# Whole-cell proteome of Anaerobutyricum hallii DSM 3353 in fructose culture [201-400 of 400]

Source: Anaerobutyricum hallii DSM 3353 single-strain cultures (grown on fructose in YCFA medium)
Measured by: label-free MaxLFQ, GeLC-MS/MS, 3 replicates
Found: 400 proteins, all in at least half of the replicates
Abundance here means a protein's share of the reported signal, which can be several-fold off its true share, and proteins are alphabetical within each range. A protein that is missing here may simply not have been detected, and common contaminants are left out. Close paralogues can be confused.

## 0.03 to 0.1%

| gene or accession | protein |
| --- | --- |
| WP_021907103.1 | dihydroorotase |
| WP_096238843.1 | DNA topoisomerase (ATP-hydrolyzing) subunit B |
| WP_096239100.1 | glycogen synthase GlgA |
| WP_096239213.1 | AAA family ATPase |
| WP_096240853.1 | UDP-glucose--hexose-1-phosphate uridylyltransferase |
| WP_096240867.1 | ATP-dependent Clp protease ATP-binding subunit ClpX |
| WP_096241308.1 | isoleucine--tRNA ligase |

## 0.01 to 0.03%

| id | protein name |
| --- | --- |
| WP_005349917.1 | sodium ion-translocating decarboxylase subunit beta |
| WP_021906139.1 | arginine--tRNA ligase |
| WP_021906144.1 | protein jag |
| WP_021906324.1 | aminotransferase class I/II-fold pyridoxal phosphate-dependent enzyme |
| WP_021906674.1 | 3-isopropylmalate dehydratase small subunit 2 |
| WP_021906887.1 | 16S rRNA (adenine(1518)-N(6)/adenine(1519)-N(6))-dimethyltransferase RsmA |
| WP_021906968.1 | ABC transporter ATP-binding protein |
| WP_021907010.1 | diol dehydratase reactivase subunit alpha |
| WP_021907209.1 | NADPH-dependent 7-cyano-7-deazaguanine reductase QueF |
| WP_021907230.1 | Holliday junction resolvase RuvX |
| WP_021907363.1 | imidazole glycerol phosphate synthase subunit HisF |
| WP_021907393.1 | UDP-N-acetylglucosamine 1-carboxyvinyltransferase |
| WP_021907531.1 | S-ribosylhomocysteine lyase |
| WP_021907853.1 | YihA family ribosome biogenesis GTP-binding protein |
| WP_021908021.1 | YicC family protein |
| WP_021908175.1 | adenine phosphoribosyltransferase |
| WP_055297959.1 | PH domain-containing protein |
| WP_096238844.1 | DNA gyrase subunit A |
| WP_096238845.1 | fumarate hydratase |
| WP_096238849.1 | stage 0 sporulation family protein |
| WP_096238852.1 | alanine racemase |
| WP_096238890.1 | DNA topoisomerase III |
| WP_096238901.1 | ABC transporter ATP-binding protein |
| WP_096238956.1 | nucleoid-associated protein |
| WP_096239003.1 | RNA methyltransferase |
| WP_096239023.1 | shikimate dehydrogenase |
| WP_096239031.1 | glutamate synthase subunit beta |
| WP_096239074.1 | methionine adenosyltransferase |
| WP_096239099.1 | histidinol-phosphate transaminase |
| WP_096239176.1 | AAA family ATPase |
| WP_096239184.1 | ABC transporter permease |
| WP_096239208.1 | molybdopterin-synthase adenylyltransferase MoeB |
| WP_096239263.1 | hydrogenase expression/formation protein HypE |
| WP_096239265.1 | cytidylate kinase-like family protein |
| WP_096239335.1 | hypothetical protein |
| WP_096239351.1 | DJ-1/PfpI family protein |
| WP_096239356.1 | NAD(P)/FAD-dependent oxidoreductase |
| WP_096239365.1 | endopeptidase La |
| WP_096239389.1 | type I glutamate--ammonia ligase |
| WP_096239395.1 | heavy metal translocating P-type ATPase |
| WP_096239436.1 | ABC-F type ribosomal protection protein |
| WP_096239439.1 | aminotransferase class I/II-fold pyridoxal phosphate-dependent enzyme |
| WP_096239461.1 | zinc metallopeptidase |
| WP_096239491.1 | 1-deoxy-D-xylulose-5-phosphate reductoisomerase |
| WP_096239492.1 | flavodoxin-dependent (E)-4-hydroxy-3-methylbut-2-enyl-diphosphate synthase |
| WP_096239515.1 | 1,4-alpha-glucan branching protein GlgB |
| WP_096239518.1 | ribulokinase |
| WP_096239538.1 | Cys-tRNA(Pro) deacylase |
| WP_096239554.1 | glycosyl transferase family 2 |
| WP_096239566.1 | homoserine dehydrogenase |
| WP_096239592.1 | ATP phosphoribosyltransferase regulatory subunit |
| WP_096239614.1 | translation initiation factor IF-2 |
| WP_096239673.1 | maltodextrin glucosidase |
| WP_096239683.1 | glutamate-5-semialdehyde dehydrogenase |
| WP_096239719.1 | imidazole glycerol phosphate synthase subunit HisH |
| WP_096239729.1 | 2-hydroxyacyl-CoA dehydratase |
| WP_096239737.1 | DAK2 domain-containing protein |
| WP_096239743.1 | 16S rRNA (guanine(966)-N(2))-methyltransferase RsmD |
| WP_096239877.1 | bifunctional chorismate mutase/prephenate dehydratase |
| WP_096239995.1 | HAD family hydrolase |
| WP_096240316.1 |  |
| WP_096240322.1 | TIGR03960 family B12-binding radical SAM protein |
| WP_096240330.1 | 2-isopropylmalate synthase |
| WP_096240396.1 | glucosamine-6-phosphate deaminase |
| WP_096240447.1 | amino acid ABC transporter permease |
| WP_096240475.1 | 16S rRNA (cytosine(1402)-N(4))-methyltransferase RsmH |
| WP_096240501.1 | shikimate kinase |
| WP_096240558.1 | polysaccharide deacetylase family protein |
| WP_096240579.1 | tRNA 4-thiouridine(8) synthase ThiI |
| WP_096240580.1 | cysteine desulfurase |
| WP_096240716.1 | biotin/lipoyl-binding protein |
| WP_096240863.1 | biosynthetic-type acetolactate synthase large subunit |
| WP_096240869.1 | tRNA (adenosine(37)-N6)-threonylcarbamoyltransferase complex transferase subunit TsaD |
| WP_096240874.1 | RNA-binding transcriptional accessory protein |
| WP_096240931.1 | GatB/YqeY domain-containing protein |
| WP_096240959.1 | aminoacyl-histidine dipeptidase |
| WP_096240963.1 | hypothetical protein |
| WP_096240967.1 | ATP-dependent metallopeptidase FtsH/Yme1/Tma family protein |
| WP_096241002.1 |  |
| WP_096241018.1 | molecular chaperone HtpG |
| WP_096241102.1 | FAD-dependent oxidoreductase |
| WP_096241107.1 | dUTP diphosphatase |
| WP_096241139.1 | ATP synthase F1 subunit gamma |
| WP_096241151.1 | DegV family protein |
| WP_096241159.1 | uracil phosphoribosyltransferase |
| WP_096241167.1 | TrpB-like pyridoxal phosphate-dependent enzyme |
| WP_096241173.1 | sugar ABC transporter ATP-binding protein |
| WP_096241187.1 | oligopeptide transporter, OPT family |
| WP_096241193.1 | homoserine dehydrogenase |
| WP_096241265.1 | hypothetical protein |
| WP_096241277.1 | asparagine--tRNA ligase |
| WP_096241289.1 | DEAD/DEAH box helicase |
| WP_096241299.1 | BMC domain-containing protein |
| WP_096241304.1 | response regulator |
| WP_096241310.1 | nicotinate phosphoribosyltransferase |
| WP_096241342.1 | hypothetical protein |
| WP_096241391.1 | ATP synthase F1 subunit epsilon |
| WP_096241392.1 | ATP synthase F1 subunit gamma |
| WP_096241406.1 | 4-alpha-glucanotransferase |
| WP_096241503.1 | ParA family protein |
| WP_096241517.1 | tRNA preQ1(34) S-adenosylmethionine ribosyltransferase-isomerase QueA |
| WP_096241661.1 | NAD-dependent DNA ligase LigA |
| WP_096241679.1 | TAXI family TRAP transporter solute-binding subunit |
| WP_157908525.1 | TIGR00730 family Rossman fold protein |
| WP_157908548.1 | hypothetical protein |

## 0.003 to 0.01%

| id | protein |
| --- | --- |
| WP_005345690.1 | preprotein translocase subunit SecE |
| WP_005349461.1 | septation protein SpoVG |
| WP_021906994.1 | XTP/dITP diphosphatase |
| WP_021907266.1 | mechanosensitive ion channel |
| WP_021907299.1 | Rrf2 family transcriptional regulator |
| WP_021908254.1 | NAD(P)H-dependent oxidoreductase subunit E |
| WP_096238929.1 | cupin domain-containing protein |
| WP_096238964.1 | MBL fold metallo-hydrolase |
| WP_096238971.1 | glycogen/starch/alpha-glucan family phosphorylase |
| WP_096238979.1 | hydroxymethylbilane synthase |
| WP_096239001.1 | hypothetical protein |
| WP_096239018.1 | 6-carboxytetrahydropterin synthase |
| WP_096239061.1 | RNase adapter RapZ |
| WP_096239071.1 | hypothetical protein |
| WP_096239113.1 | 1,4-alpha-glucan branching protein GlgB |
| WP_096239123.1 | 23S rRNA (uracil(1939)-C(5))-methyltransferase RlmD |
| WP_096239193.1 | L-serine ammonia-lyase, iron-sulfur-dependent, subunit alpha |
| WP_096239236.1 | GTP-binding protein |
| WP_096239276.1 | YgiQ family radical SAM protein |
| WP_096239281.1 | DNA-directed RNA polymerase subunit omega |
| WP_096239286.1 | Stk1 family PASTA domain-containing Ser/Thr kinase |
| WP_096239300.1 | serine/threonine transporter SstT |
| WP_096239320.1 | hypothetical protein |
| WP_096239357.1 | NUDIX hydrolase |
| WP_096239408.1 | pyridoxamine kinase |
| WP_096239454.1 | NADH-quinone oxidoreductase subunit NuoF |
| WP_096239455.1 | 4Fe-4S binding protein |
| WP_096239482.1 | branched-chain amino acid ABC transporter permease |
| WP_096239485.1 | BMP family ABC transporter substrate-binding protein |
| WP_096239488.1 | ribonuclease R |
| WP_096239526.1 | FadR family transcriptional regulator |
| WP_096239591.1 | fibronectin/fibrinogen-binding protein |
| WP_096239594.1 | phosphoribosyl-AMP cyclohydrolase |
| WP_096239609.1 | hypothetical protein |
| WP_096239637.1 | DNA polymerase I |
| WP_096239730.1 | magnesium transporter CorA family protein |
| WP_096239745.1 | pantetheine-phosphate adenylyltransferase |
| WP_096239824.1 | Trk system potassium transporter TrkA |
| WP_096239865.1 | dihydropteroate synthase |
| WP_096239870.1 | peptidase M16 |
| WP_096239879.1 | HD domain-containing protein |
| WP_096239880.1 | RNA degradosome polyphosphate kinase |
| WP_096239900.1 | DUF262 domain-containing protein |
| WP_096239918.1 | nickel pincer cofactor biosynthesis protein LarC |
| WP_096239967.1 | heavy metal translocating P-type ATPase |
| WP_096240263.1 | D-alanyl-D-alanine carboxypeptidase |
| WP_096240269.1 | ABC-F family ATP-binding cassette domain-containing protein |
| WP_096240736.1 | aminopeptidase |
| WP_096240911.1 | NAD(+) synthase |
| WP_096240982.1 | Crp/Fnr family transcriptional regulator |
| WP_096241004.1 | excinuclease ABC subunit UvrA |
| WP_096241094.1 | hypothetical protein |
| WP_096241172.1 | galactoside ABC transporter permease |
| WP_096241262.1 | endonuclease MutS2 |
| WP_096241305.1 | hypothetical protein |
| WP_096241306.1 | cobalamin-binding protein |
| WP_096241376.1 | aminoacyl-tRNA hydrolase |
| WP_096241381.1 | penicillin-binding protein |
| WP_096241384.1 | hypothetical protein |
| WP_096241410.1 | XRE family transcriptional regulator |
| WP_096241572.1 | ABC transporter ATP-binding protein |
| WP_096241584.1 | DUF4366 domain-containing protein |
| WP_096241642.1 | peptidase |
| WP_096241704.1 | family 10 glycosylhydrolase |
| WP_123864884.1 | ATP-dependent zinc metalloprotease FtsH |
| WP_157908524.1 | D-alanyl-D-alanine carboxypeptidase |
| WP_157908544.1 | biotin/lipoyl-binding protein |
| WP_157908571.1 | hypothetical protein |

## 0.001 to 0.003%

| gene or accession | protein |
| --- | --- |
| WP_021907388.1 | aspartate 1-decarboxylase |
| WP_096238900.1 | ABC transporter ATP-binding protein |
| WP_096239054.1 | DNA polymerase III subunit alpha |
| WP_096239266.1 | aminopeptidase P family protein |
| WP_096239342.1 | DNA topoisomerase 4 subunit A |
| WP_096239438.1 | NAD(P)H-hydrate dehydratase |
| WP_096240934.1 | transglycosylase |
| WP_096240954.1 | hypothetical protein |
| WP_096240962.1 | C69 family dipeptidase |
| WP_096241284.1 | Na/Pi cotransporter family protein |
| WP_096241320.1 | RNA-binding S4 domain-containing protein |
| WP_096241361.1 | hypothetical protein |
| WP_096241375.1 | transcription-repair coupling factor |
| WP_096241405.1 | DHH family phosphoesterase |
| WP_096241433.1 | DNA polymerase III subunit gamma/tau |
| WP_096241446.1 | YfhO family protein |
| WP_096241451.1 | oligoendopeptidase F |
| WP_096241602.1 | molecular chaperone HscC |

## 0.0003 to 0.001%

| gene or accession | name |
| --- | --- |
| WP_096240016.1 | LPXTG cell wall anchor domain-containing protein |
| WP_096240974.1 | MMPL family transporter |